# Saccharomyces cerevisiae RPS14A – Small ribosomal subunit protein uS11A

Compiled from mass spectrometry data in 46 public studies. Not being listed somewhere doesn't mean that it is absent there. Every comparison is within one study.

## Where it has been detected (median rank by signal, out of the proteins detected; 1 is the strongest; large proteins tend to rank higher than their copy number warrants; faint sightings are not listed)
• cultured cells: #84 of 2900 (36 studies, middle half 61 to 150)

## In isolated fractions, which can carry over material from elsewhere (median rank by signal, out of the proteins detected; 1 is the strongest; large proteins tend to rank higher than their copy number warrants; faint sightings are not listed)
• cultured cells, ribosomes: #22 of 1900 (1 study)
• cultured cells, 78,000 g pellet: #31 of 2800 (1 study)
• cultured cells, insoluble fraction: #46 of 3200 (1 study)
• cultured cells, cytosol: #42 of 2600 (1 study)
• cultured cells, 12,000 g pellet: #50 of 3600 (1 study)
• cultured cells, 24,000 g pellet: #49 of 3400 (1 study)
• cultured cells, 1,000 g pellet: #58 of 3900 (1 study)
• cultured cells, 3,000 g pellet: #61 of 3900 (1 study)
• cultured cells, 6,000 g pellet: #66 of 4000 (1 study)
• cultured cells, pellet fraction (high molecular weight complexes): #55 of 830 (1 study)
• cultured cells, chromatin: #160 of 4600 (1 study)
• cultured cells, heavy polysome fraction F5: #92 of 680 (1 study)
• cultured cells, polysome fraction F3: #110 of 840 (1 study)
• cultured cells, polysome fraction F2 (disomes): #150 of 920 (1 study)
• cultured cells, polysome fraction F4: #150 of 810 (1 study)
• cultured cells, vacuolar membrane: #380 of 2600 (1 study)
• cultured cells, monosome fraction F1: #240 of 1000 (1 study)
• cultured cells, vacuoles: #330 of 1200 (2 studies, 310 to 360)

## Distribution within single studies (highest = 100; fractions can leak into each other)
• fractions of cultured cells: 100 kDa filter retentate 100, 50 kDa filter retentate 11, 30 kDa filter retentate 3
• fractions of cultured cells: 78,000 g pellet 100, 24,000 g pellet 37, cytosol 33, 1,000 g pellet 22, down to 6,000 g pellet 14

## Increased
• sucrose gradient fractions of formaldehyde-crosslinked cytoplasmic extracts from Saccharomyces cerevisiae BY4741 cells; 0.45 mM H2O2 (15 min) vs untreated, monosome fraction: 3.5-fold (n=4)
• Saccharomyces cerevisiae cells; 2 h recovery vs YPE growth, wild type: 1.7-fold (n=3)

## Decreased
• wild-type Saccharomyces cerevisiae cells grown in SCD medium; tunicamycin (4 h) vs untreated: 1.8-fold (n=4)
• wild-type Saccharomyces cerevisiae cells grown in SCD medium; tunicamycin (4 h) vs untreated, in rpn4 deletion cells: 1.7-fold (n=4)
• whole-cell extracts of Saccharomyces cerevisiae cells sorted by replicative age; replicatively aged vs young cells, both in normal 2% dextrose: 3.7-fold (n=3)

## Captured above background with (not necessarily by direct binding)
• anti-GFP pull-downs from rapamycin-treated Saccharomyces cerevisiae cells; eGFP-Atg8 pull-down vs untagged control: 2.4-fold (n=4)
• TAP pull-downs from Saccharomyces cerevisiae BY4741 cells grown in YPD; Prp43-TAP pull-down vs untagged control pull-down: 3.8-fold (n=4)